**ATG2 (Autophagy-related protein 2) in Saccharomyces cerevisiae [P53855]**

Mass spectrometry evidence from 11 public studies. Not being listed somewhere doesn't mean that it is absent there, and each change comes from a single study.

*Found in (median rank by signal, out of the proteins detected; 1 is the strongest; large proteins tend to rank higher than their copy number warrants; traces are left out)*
• cultured cells  #2100 of 3600 (6 studies, 1400 to 2600)

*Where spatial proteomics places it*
• cytosol (UniProt gives preautophagosomal structure membrane and endoplasmic reticulum)  yeast cells

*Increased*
• tunicamycin (4 h) vs untreated — wild-type Saccharomyces cerevisiae cells grown in SCD medium — quantified only in WT tunicamycin 4 h (n=4)

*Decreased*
• nitrogen limitation (C/N 30) vs carbon limitation — Saccharomyces cerevisiae chemostat cultures at dilution rate 0.2 per hour — 1.9× (n=2)
• nitrogen limitation (C/N 50) vs carbon limitation — Saccharomyces cerevisiae chemostat cultures at dilution rate 0.2 per hour — 2.5× (n=2)

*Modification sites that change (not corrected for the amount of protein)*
• S249 phosphorylation (P53855): rapamycin for 1 h vs untreated, in npr1 deletion cells — Saccharomyces cerevisiae cells grown in synthetic dextrose complete medium — 8.2× higher (n=3)
• S249 phosphorylation (P53855): nitrogen starvation vs exponential growth, wild type — Saccharomyces cerevisiae wild-type cells grown in synthetic dextrose complete medium — 5× higher (n=6)
• S636 phosphorylation (P53855): rapamycin for 1 h vs untreated, in npr1 deletion cells — Saccharomyces cerevisiae cells grown in synthetic dextrose complete medium — 4.7× higher (n=3)
• S940 phosphorylation (P53855): rapamycin for 1 h vs untreated, in npr1 deletion cells — Saccharomyces cerevisiae cells grown in synthetic dextrose complete medium — 16× higher (n=3)